PACS2 (Phosphofurin acidic cluster sorting protein 2), Homo sapiens

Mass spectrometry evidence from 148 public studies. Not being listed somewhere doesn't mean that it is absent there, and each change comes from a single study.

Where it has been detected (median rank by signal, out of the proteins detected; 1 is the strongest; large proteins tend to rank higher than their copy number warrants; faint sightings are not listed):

- OE19 cells | no. 520 of 3200 (1 study)
- iPSC-derived cortical neurons | no. 1500 of 4600 (1 study)
- iPSC-derived retinal pigment epithelium | no. 2200 of 7600 (1 study)
- medulloblastoma tumor | no. 2400 of 8300 (1 study)
- CA1 region of hippocampus | no. 2000 of 5300 (1 study)
- white matter | no. 2100 of 5200 (2 studies, 1900 to 2300)
- prefrontal cortex | no. 2700 of 8500 (1 study)
- frontal cortex | no. 2300 of 5500 (2 studies, 1900 to 2600)
- substantia nigra | no. 2200 of 5000 (2 studies, 1900 to 2400)
- hippocampus | no. 2200 of 4700 (2 studies, 1900 to 2600)
- perirhinal cortex | no. 2300 of 4900 (1 study)
- RCC4 cells | no. 2700 of 6300 (1 study)
- iPSC-derived neurons | no. 2800 of 6900 (5 studies, 2000 to 5000)
- PSN1 cells | no. 3300 of 8900 (1 study)
- right atrium | no. 2500 of 5300 (1 study)
- iPSC-derived dopaminergic neurons | no. 3300 of 8800 (1 study)
- medulloblastoma | no. 3200 of 7700 (2 studies, 2300 to 4000)
- left atrium | no. 2700 of 5300 (1 study)
- UPMD2 cells | no. 2100 of 3200 (1 study)
- cerebral cortex | no. 2900 of 5600 (3 studies, 2100 to 3600)
- Merkel cell carcinoma xenograft tumor (Homo sapiens with Mus musculus) | no. 4000 of 11000 (1 study)
- induced neurons | no. 3400 of 7600 (3 studies, 3000 to 4300)
- skeletal muscle | no. 2700 of 4900 (2 studies, 2600 to 2800)
- A549-ACE2 cells (Homo sapiens with Severe acute respiratory syndrome-related coronavirus) | no. 2900 of 5700 (1 study)
- premotor cortex | no. 2400 of 3700 (1 study)
- iPSC-derived neural cells | no. 3600 of 8300 (1 study)
- subcutaneous adipose tissue | no. 2500 of 3900 (1 study)
- telencephalic organoids | no. 3100 of 5900 (1 study)
- entorhinal cortex | no. 2800 of 4800 (1 study)
- placenta barrier model | no. 3500 of 7000 (1 study)
- cortical organoids | no. 3300 of 6100 (1 study)
- cardiac endothelial cells | no. 3900 of 8400 (1 study)
- liver | no. 3400 of 6300 (2 studies, 1700 to 5100)
- hippocampal graft (Homo sapiens with Mus musculus) | no. 3700 of 7600 (1 study)
- lung endothelial cells | no. 4000 of 8500 (1 study)
- blood outgrowth endothelial cells | no. 4000 of 8300 (1 study)
- HUVEC | no. 4100 of 8900 (2 studies, 4000 to 4200)
- D283 Med cells | no. 4300 of 9600 (1 study)
- NCI-H660 cells | no. 4300 of 9500 (1 study)
- temporal cortex | no. 3100 of 4800 (2 studies, 2900 to 3200)
- retinal pigment epithelium | no. 3700 of 7100 (1 study)
- skin fibroblasts | no. 3800 of 7300 (2 studies, 3700 to 3900)
- dermal microvascular endothelial cells | no. 3600 of 6500 (1 study)
- kidney endothelial cells | no. 4200 of 8500 (1 study)
- endothelial colony forming cells | no. 4100 of 8300 (1 study)
- liver endothelial cells | no. 4200 of 8400 (1 study)
- brain | no. 3300 of 5100 (3 studies, 1600 to 3400)
- iPSC-derived neuronal cells | no. 4000 of 7600 (1 study)
- aortic endothelial cells | no. 4300 of 8600 (1 study)
- cerebral organoids | no. 4000 of 7500 (3 studies, 2900 to 4500)
- NB1 cells | no. 4200 of 8300 (2 studies, 3600 to 4800)
- SH-SY5Y cells | no. 4500 of 9000 (6 studies, 3100 to 5900)
- patient-derived tumoroids | no. 3800 of 6600 (1 study)
- blood neutrophils | no. 3300 of 5000 (1 study)
- left ventricle | no. 3400 of 5000 (1 study)
- neurons | no. 3600 of 5800 (1 study)
- double-positive cells | no. 3700 of 5800 (1 study)
- KCNR cells | no. 4500 of 8700 (1 study)
- HT-29 cells | no. 4700 of 9400 (2 studies, 3900 to 5500)
- lentoid bodies | no. 4600 of 8700 (1 study)
- HEK293 cells | no. 4600 of 9000 (2 studies, 3600 to 5700)
- brain endothelial cells | no. 4500 of 8500 (1 study)
- Mast97 cells | no. 4600 of 8700 (1 study)
- synovial fibroblasts | no. 3800 of 6000 (1 study)
- glioblastoma | no. 4600 of 8300 (2 studies, 2900 to 6400)
- LNCaP cells | no. 4800 of 8800 (1 study)
- mammary xenograft tumor (Homo sapiens with Mus musculus) | no. 4600 of 8100 (1 study)
- LS180 cells | no. 5300 of 11000 (1 study)
- liver sinusoidal endothelial cells | no. 4300 of 6800 (1 study)
- kidney tubular epithelial cells | no. 5100 of 9200 (1 study)
- kidney tubulointerstitium | no. 4400 of 6800 (1 study)
- valve interstitial cells | no. 4600 of 7600 (1 study)
- dermal fibroblasts | no. 4100 of 5900 (3 studies, 3700 to 4500)
- cultured adipocytes | no. 4100 of 6000 (1 study)
- MAST109 cells | no. 5000 of 8700 (1 study)
- prostate cancer organoids | no. 4600 of 7100 (1 study)
- ovarian tumor | no. 5200 of 8900 (1 study)
- lung | no. 5500 of 9800 (2 studies, 5400 to 5600)
- pancreatic islets | no. 4600 of 6900 (1 study)
- exocrine pancreas | no. 4600 of 6700 (1 study)
- iPSC-derived astrocytes (Homo sapiens with JC polyomavirus) | no. 4900 of 7600 (1 study)
- pancreatic neuroendocrine neoplasm | no. 4700 of 7000 (1 study)
- 1321N1 cells | no. 5900 of 11000 (1 study)
- articular chondrocytes | no. 4900 of 7200 (1 study)
- PC-3 cells | no. 5500 of 9000 (1 study)
- MCF-7 cells | no. 5200 of 8000 (5 studies, 3800 to 5500)
- urothelial cells (Homo sapiens with BK polyomavirus) | no. 5000 of 7500 (1 study)
- MDA-MB-468 cells | no. 6200 of 11000 (1 study)
- induced pluripotent stem cells | no. 5600 of 8800 (2 studies, 5100 to 6100)
- renal proximal tubular epithelial cells (Homo sapiens with BK polyomavirus) | no. 5200 of 7500 (1 study)
- IMR-90 cells | no. 5600 of 8500 (1 study)
- iPSC-derived cardiomyocytes | no. 6500 of 11000 (1 study)
- HaCaT cells | no. 6000 of 9000 (2 studies, 5800 to 6200)
- HCT116 cells | no. 6600 of 11000 (1 study)
- lymphoma cell lines | no. 6100 of 9100 (1 study)
- colorectal tumor | no. 6400 of 10000 (1 study)
- HT-1080 cells | no. 6100 of 8900 (1 study)
- prostate cancer cells | no. 6400 of 9600 (1 study)
- Huh7 cells | no. 7100 of 11000 (1 study)

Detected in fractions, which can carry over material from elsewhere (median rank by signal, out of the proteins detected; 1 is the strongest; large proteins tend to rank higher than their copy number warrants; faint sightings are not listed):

- angular gyrus, sarkosyl-insoluble fraction | no. 1300 of 7500 (1 study)

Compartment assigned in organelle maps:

- cytosol, including cytoskeleton (UniProt gives endoplasmic reticulum and mitochondrion) | HCC827 cells, MCF7 cells
- cytosol (UniProt gives endoplasmic reticulum and mitochondrion) | SGBS adipocytes

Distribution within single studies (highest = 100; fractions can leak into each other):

- MCF7 cells 100, HCC1187 cells 100, HCC70 cells 85, LCC2 cells 72, down to HCC1569 cells 41
- HCC1143 cells 100, MCF7 cells 82, MDA-MB-157 cells 73, HCC1419 cells 56, down to BT-20 cells 36
- COG-LL-394h cells 100, COG-LL-355h cells 92, MOLT-13 cells 78, COG-LL-402h cells 74, down to CCRF-SB cells 30
- fractions of neural stem cells: nucleus 100, cytosol 52, whole 45

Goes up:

- TL12-186 (3 µM, 20 h) vs DMSO, in washed human blood platelets incubated in platelet-rich plasma: 1.6× (n=3)
- cortical organoids (IDMA medium) vs undifferentiated iPSCs, in 10-week cortical organoids differentiated from human induced pluripotent stem cells vs human induced pluripotent stem cells (UCLiOO017-A-1 line): quantified only in IDMA organoid (n=3)
- cortical organoids (BrainPhys medium) vs undifferentiated iPSCs, in 10-week cortical organoids differentiated from human induced pluripotent stem cells vs human induced pluripotent stem cells (UCLiOO017-A-1 line): quantified only in BrainPhys organoid (n=3)
- conversion into adipocyte-like cells vs non-converted fibroblasts, in normal human dermal fibroblasts cultured in vitro: 3.5× (n=6)
- 14 days of differentiation (PBS) vs undifferentiated, in human neural stem cells differentiated in culture for 14 days vs human neural stem cells in culture: 2.3× (n=3)
- 90 days of differentiation vs undifferentiated stem cells, in human neocortex-derived neuroepithelial stem cell cultures: 2.1× (n=3)
- YRDC knockdown vs control knockdown, both in high threonine medium, in human GSC456 glioblastoma stem cells: 1.4× (n=4)
- chronic heat stress 39 °C for 4 days vs 37 °C, Hsp90α knockout, in human HEK293T cells: 1.6× (n=3)
- serum starvation (0.01% FBS, 1 day) vs complete medium, in proliferative early-passage human IMR90 lung fibroblasts: 1.7× (n=3)
- Ngn2-induced neurons (18 days) vs hiPSCs, in human hiPSC-derived Ngn2-induced neurons vs human hiPSCs: 23× (n=2)
- 9 days of differentiation vs undifferentiated iPSCs, in human iPSC-derived NGN2-induced glial-free excitatory neurons (igNeurons) differentiated from iPSCs: 5.1× (n=3)
- day 40 neurons vs undifferentiated iPSCs, in human iPSC-derived NGN2-induced glial-free excitatory neurons (igNeurons) differentiated from iPSCs: 6.6× (n=3)
- day 7 of neuronal induction vs undifferentiated iPSCs, in human iPSC-derived cells carrying doxycycline-inducible NGN2, cultured feeder-free: 5.1× (n=3)
- day 14 of neuronal induction vs undifferentiated iPSCs, in human iPSC-derived cells carrying doxycycline-inducible NGN2, cultured feeder-free: 4.2× (n=3)
- day 60 vs day 5 of maturation, cTnC D65A mutant, in human iPSC-derived cardiomyocytes: quantified only in D65A day 60 flat (n=3)
- day 17 of differentiation vs day 0, in human induced pluripotent stem cells differentiated into keratinocytes in culture: 2.2× (n=5)
- day 3 of neuronal differentiation vs undifferentiated iPSCs, in human KOLF2.1J iPSCs differentiated into neurons in culture: 2.7× (n=5)
- day 7 of neuronal differentiation vs undifferentiated iPSCs, in human KOLF2.1J iPSCs differentiated into neurons in culture: 4.9× (n=5)
- day 10 of neuronal differentiation vs undifferentiated iPSCs, in human KOLF2.1J iPSCs differentiated into neurons in culture: 6.4× (n=5)
- day 14 of neuronal differentiation vs undifferentiated iPSCs, in human KOLF2.1J iPSCs differentiated into neurons in culture: 6.7× (n=5); this study has 2 more such comparisons
- differentiation day 2 (48 h) vs proliferating myoblasts (day -1), in immortalized human KM155C25 skeletal muscle satellite cells: 1.7× (n=3)
- differentiation day 3 (72 h) vs proliferating myoblasts (day -1), in immortalized human KM155C25 skeletal muscle satellite cells: 2.6× (n=3)
- differentiation day 4 (96 h) vs proliferating myoblasts (day -1), in immortalized human KM155C25 skeletal muscle satellite cells: 2.9× (n=3)
- day 15 of differentiation vs day 0, wild type, in human LUHMES cells differentiated towards neurons in culture: 5.4× (n=3)
- long-term estrogen-deprived (LTED) cells in their own estrogen-free medium vs parental cells in normal medium, in human MCF7 breast cancer cells: 1.8× (n=3)
- long-term estrogen deprivation vs parental regular medium, in human MCF7 breast cancer cells: 1.8× (n=3)
- palbociclib (7 days) vs DMSO, in serum-containing medium, in human MDA-MB-231 breast cancer cells: 1.7× (n=2)
- palbociclib (7 days) vs DMSO, serum-free medium for the last 24 h, in human MDA-MB-231 breast cancer cells: 1.5× (n=3)
- day 10 vs day 1 of differentiation, without IGF1, in primary human myotubes differentiated in culture from skeletal muscle myoblasts in serum-free medium: 2.9× (n=4)
- day 10 vs day 1 of differentiation, with IGF1, in primary human myotubes differentiated in culture from skeletal muscle myoblasts in serum-free medium: 3.1× (n=4)
- EZH2 inhibitor vs DMSO, in human OCI-Ly18 diffuse large B cell lymphoma cells: 2.4× (n=4)
- DOT1L inhibitor plus EZH2 inhibitor vs DMSO, in human OCI-Ly18 diffuse large B cell lymphoma cells: 2.7× (n=4)
- EZH2 inhibitor vs DMSO, in human OCI-Ly7 diffuse large B cell lymphoma cells: 1.5× (n=4)
- RMC-7977 (168 h) vs DMSO, in human PANC-1 pancreatic cancer cells: 1.7× (n=3)
- PC3 prostate cancer cells vs benign RWPE-1 cells, both in MEM, in human PC3 prostate cancer cells vs human RWPE-1 benign prostate epithelial cells: 1.6× (n=3)
- day 3 vs day 0 of neuronal induction, 2D culture, in human ReNcell neural stem cells differentiated into neurons: 1.6× (n=2)
- day 8 vs day 0 of neuronal induction, 2D culture, in human ReNcell neural stem cells differentiated into neurons: 2.2× (n=2)
- day 18 vs day 0 of neuronal induction, 2D culture, in human ReNcell neural stem cells differentiated into neurons: 2.4× (n=2)
- day 3 vs day 0 of neuronal induction, 3D culture, in human ReNcell neural stem cells differentiated into neurons: 1.4× (n=2); this study has 2 more such comparisons
- differentiated vs undifferentiated, wild type, in human SH-SY5Y neuroblastoma cells: 7.5× (n=3)
- EZH2 inhibitor vs DMSO, in human SU-DHL-6 diffuse large B cell lymphoma cells: 1.5× (n=4)

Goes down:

- KRAS G12D vs wild-type KRAS expression, in human HEK293 Flp-In T-REx cells with tetracycline-induced KRAS-APEX2 fusion: 1.6× (n=3)
- hypoxia (1% O2, 1 week) vs normoxia (21% O2), in human HEK293 wild-type cells: 2.1× (n=3)
- iPSC 201B7 vs parental dermal fibroblasts, in human induced pluripotent stem cells 201B7 vs human dermal fibroblasts HDF1388 in culture: 1.9× (n=3)
- day 7 of differentiation vs day 0 iPSCs, in human Ff-I01 iPSCs differentiated into hepatocyte-like cells in 2D culture: 1.7× (n=3)
- imatinib-resistant ImR vs parental K562, both drug-free, in human K562 chronic myeloid leukemia cells and their imatinib-resistant derivative ImR: 1.6× (n=4)
- cisplatin-resistant vs cisplatin-sensitive, in human MDA-MB-231 triple-negative breast cancer cells: 1.6× (n=3)
- M1 polarization (LPS + IFN-gamma) vs M2 polarization (IL-4 + IL-13), in in vitro polarized macrophages derived from blood monocytes of healthy donors: 2.3× (n=3)
- 48 h after enzymatic dissociation vs undissociated monolayer, in human induced pluripotent stem cell-derived retinal pigment epithelium monolayers: 1.4× (n=3)
- 10 µM TBBPA vs DMSO (8 days), in in vitro differentiated human SGBS adipocytes: 1.5× (n=4)
- reconditioning with whole blood vs decellularized, in tissue-engineered human veins: 1.6× (n=15)

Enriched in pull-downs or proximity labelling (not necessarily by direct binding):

- His-VAPA pull-down vs His-GFP alone, in His-tag pull-downs from cultured human cells: 3.4× (n=4)

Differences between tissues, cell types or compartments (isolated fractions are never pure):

- membrane/organelle fraction vs cytosol, resting cells, in Homo sapiens CD4+ T cells: 1.8× lower (n=3)
- isolated cerebral vessels vs bulk cortical tissue, in cortical brain tissue of healthy adult humans: 3.5× lower (n=4)
- nucleus vs whole cell input, in human neural stem cells: 2.2× higher (n=4)
- nucleus vs cytosol, in human neural stem cells: 1.9× higher (n=4)

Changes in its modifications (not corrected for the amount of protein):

- S331 phosphorylation (Q86VP3): 10% serum (10 min) vs untreated, in human BT-474 cells: 1.8× lower (n=4)
- S331 phosphorylation (Q86VP3): 10% serum (10 min) vs untreated, in human HaCaT cells: 2× lower (n=4)
- S349 phosphorylation (Q86VP3): SARS-CoV-2 infection (24 h) vs mock, in human A549-ACE2 cells: 2.5× higher (n=3)
- S349 phosphorylation (Q86VP3): 30 min anti-IgM stimulation vs unstimulated, both with DMSO solvent, in human BL-2 Burkitt lymphoma cells: 2× higher (n=2)
- S349 phosphorylation (Q86VP3): CRP-XL (10 µg/ml, 5 min) vs resting, in washed blood platelets from healthy adult volunteers: 1.4× higher (n=5)
- S349 phosphorylation (Q86VP3): 8 days vs 0 min of differentiation, in human pluripotent stem cells differentiating into cerebral organoids: 1.6× higher (n=4)
- S366 phosphorylation (Q86VP3): 30 min anti-IgM stimulation vs unstimulated, both with DMSO solvent, in human BL-2 Burkitt lymphoma cells: 1.3× higher (n=2)
- S366 phosphorylation (Q86VP3): CRP-XL (10 µg/ml, 5 min) vs resting, in washed blood platelets from healthy adult volunteers: 1.5× higher (n=5)
- S366 phosphorylation (Q86VP3): 10% serum (10 min) vs untreated, in human BT-474 cells: 3.2× lower (n=4)
- S366 phosphorylation (Q86VP3): 10% serum (10 min) vs untreated, in human cardiac myocytes (HCM) in culture: 1.7× higher (n=4)
- S366 phosphorylation (Q86VP3): 10% serum (10 min) vs untreated, in human HaCaT cells: 14× higher (n=4)
- S366 phosphorylation (Q86VP3): trametinib (1 µM, 2 h) vs DMSO, in human WM239a melanoma cells stably expressing BRAF V600E: 3.5× lower (n=4)
- S368 phosphorylation (Q86VP3): 10% serum (10 min) vs untreated, in human HepG2 cells: 23× higher (n=4)
- S390 phosphorylation (Q86VP3): DYRK1B-SFB overexpression (doxycycline, 36 h) vs DYRK1B control line, in human RPE1 epithelial cells: 1.3× higher (n=2)
- S416 phosphorylation (Q86VP3): 10% serum (10 min) vs untreated, in human BT-474 cells: 1.6× lower (n=4)
- S416 phosphorylation (Q86VP3): VEGFA (5 min) vs untreated, in human coronary artery endothelial cells in culture: 2.5× higher (n=4)
- S416 phosphorylation (Q86VP3): VEGFA (15 min) vs untreated, in human coronary artery endothelial cells in culture: 2.1× higher (n=4)
- S416 phosphorylation (Q86VP3): 10% serum (10 min) vs untreated, in human HaCaT cells: 3.2× higher (n=4)
- S416 phosphorylation (Q86VP3): PIM3 overexpression vs control, in human liver cancer cells: 2× higher (n=3)
- S416 phosphorylation (Q86VP3): 10% serum (10 min) vs untreated, in human MIA PaCa-2 cells: 1.6× higher (n=4)
- S416 phosphorylation (Q86VP3): 2 µM rosiglitazone vs solvent control, in differentiated human SGBS adipocytes at day 12: 1.8× lower (n=4)
- S416 phosphorylation (Q86VP3): differentiated adipocytes (solvent) vs preadipocytes, in differentiated human SGBS adipocytes at day 12 vs human SGBS preadipocytes: 1.9× higher (n=4)
- S416 phosphorylation (Q86VP3): SCF (8 min) vs untreated, in human skin-derived mast cells cultured from skin: 1.6× higher (n=3)
- S416 phosphorylation (Q86VP3): SCF (8 min) vs untreated, in human skin-derived mast cells cultured from foreskin tissue: 1.6× higher (n=3)
- S453 phosphorylation (Q86VP3): 8 days vs 0 min of differentiation, in human pluripotent stem cells differentiating into cerebral organoids: 1.5× higher (n=4)